**Organelle-fraction proteome of human fibroblasts infected with Sendai virus versus uninfected cells**

Human fibroblasts were either left uninfected or infected with Sendai virus. Sendai virus is a mouse respirovirus whose RNA strongly activates the RIG-I/MDA5–MAVS pathway, so it is widely used to trigger interferon and antiviral gene expression. The cells were separated into nuclear, organelle (membrane) and cytosolic fractions, and this comparison covers the organelle fraction.

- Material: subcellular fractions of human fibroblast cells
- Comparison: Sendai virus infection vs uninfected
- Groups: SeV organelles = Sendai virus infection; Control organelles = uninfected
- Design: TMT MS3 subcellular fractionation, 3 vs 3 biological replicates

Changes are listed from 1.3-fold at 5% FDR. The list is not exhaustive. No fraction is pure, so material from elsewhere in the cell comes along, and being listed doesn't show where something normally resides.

Of 6992 proteins compared, 67 were higher and 2 lower in “SeV organelles” than in “Control organelles”.

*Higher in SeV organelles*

| gene name | matched species | fold change | q |
| --- | --- | --- | --- |
| F | Sendai virus | 24x | 4e-05 |
| N | Sendai virus | 15x | 3e-05 |
| IL6 | Homo sapiens | 14x | 0.0002 |
| P/V/C | Sendai virus | 13x | 0.0003 |
| L | Sendai virus | 12x | 0.001 |
| OASL | Homo sapiens | 12x | 4e-05 |
| HN | Sendai virus | 9.4x | 2e-05 |
| M | Sendai virus | 8.8x | 0.01 |
| HERC5 | Homo sapiens | 8.4x | 2e-05 |
| ISG20 | Homo sapiens | 8.2x | 2e-05 |
| IFIT3 | Homo sapiens | 7.2x | 4e-05 |
| CCL5 | Homo sapiens | 7.1x | 0.0004 |
| IFIT1 | Homo sapiens | 7x | 2e-05 |
| IFIT2 | Homo sapiens | 6.6x | 0.0006 |
| IFIH1 | Homo sapiens | 6.3x | 4e-05 |
| TRPA1 | Homo sapiens | 6.1x | 4e-05 |
| IFI44 | Homo sapiens | 5.8x | 0.002 |
| USP18 | Homo sapiens | 5.8x | 0.01 |
| OAS2 | Homo sapiens | 5.5x | 0.001 |
| HERC6 | Homo sapiens | 4.6x | 0.001 |
| TRAF1 | Homo sapiens | 4.6x | 0.01 |
| LRRN3 | Homo sapiens | 4.1x | 0.0004 |
| RNF149 | Homo sapiens | 3.9x | 6e-05 |
| TNFAIP3 | Homo sapiens | 3.8x | 0.0004 |
| RIGI | Homo sapiens | 3.7x | 4e-05 |
| NUAK2 | Homo sapiens | 3.5x | 0.004 |
| EPSTI1 | Homo sapiens | 3.4x | 0.02 |
| SNPH | Homo sapiens | 3.4x | 0.02 |
| ISG15 | Homo sapiens | 3.3x | 0.001 |
| GBP4 | Homo sapiens | 3.1x | 0.006 |
| PTGS2 | Homo sapiens | 3.1x | 0.0007 |
| NOCT | Homo sapiens | 2.9x | 0.0004 |
| IGFBP6 | Homo sapiens | 2.8x | 0.002 |
| PTX3 | Homo sapiens | 2.7x | 0.006 |
| ZFP36 | Homo sapiens | 2.6x | 0.007 |
| TFPI2 | Homo sapiens | 2.6x | 0.0007 |
| MX1 | Homo sapiens | 2.6x | 0.002 |
| IRAK2 | Homo sapiens | 2.5x | 0.01 |
| PARP14 | Homo sapiens | 2.4x | 0.0002 |
| TNIP1 | Homo sapiens | 2.3x | 0.001 |
| TENT5A | Homo sapiens | 2.3x | 0.03 |
| ADAMTS4 | Homo sapiens | 2.2x | 0.01 |
| ATF3 | Homo sapiens | 2.1x | 0.02 |
| SEMA3D | Homo sapiens | 2x | 0.01 |
| ZC3HAV1 | Homo sapiens | 2x | 0.002 |
| DTX3L | Homo sapiens | 2x | 0.001 |
| CSF1 | Homo sapiens | 2x | 0.02 |
| IFI35 | Homo sapiens | 2x | 0.002 |
| TNFAIP2 | Homo sapiens | 2x | 0.01 |
| SDC4 | Homo sapiens | 2x | 0.005 |
| ZNFX1 | Homo sapiens | 2x | 0.001 |
| ICAM1 | Homo sapiens | 1.9x | 0.005 |
| COG6 | Homo sapiens | 1.9x | 0.05 |
| LRIG3 | Homo sapiens | 1.8x | 0.009 |
| NMI | Homo sapiens | 1.8x | 0.004 |
| HIP1R | Homo sapiens | 1.8x | 0.007 |
| APOL2 | Homo sapiens | 1.8x | 0.01 |
| IFIT5 | Homo sapiens | 1.8x | 0.01 |
| HELZ2 | Homo sapiens | 1.8x | 0.006 |
| SAMD9 | Homo sapiens | 1.8x | 0.006 |
| TNFRSF10B | Homo sapiens | 1.7x | 0.02 |
| GINM1 | Homo sapiens | 1.7x | 0.02 |
| SAMD9L | Homo sapiens | 1.7x | 0.008 |
| PRSS23 | Homo sapiens | 1.6x | 0.03 |
| NRP2 | Homo sapiens | 1.6x | 0.02 |
| STAT2 | Homo sapiens | 1.6x | 0.04 |
| STAT1 | Homo sapiens | 1.5x | 0.04 |

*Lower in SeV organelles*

| gene | fold change | q |
| --- | --- | --- |
| MAVS | 1.6x | 0.03 |
| SEMA7A | 1.5x | 0.05 |

Sendai virus proteins (F, N, P/V/C, L, HN, M) and interferon-stimulated proteins such as OASL, HERC5, ISG20 and the IFITs rise most, along with the cytokines IL6 and CCL5. MAVS, the mitochondrial adaptor of RIG-I signalling, is slightly lower in this fraction after infection. Fractions are crude, so a change here can mean relocalisation as well as a change in total amount.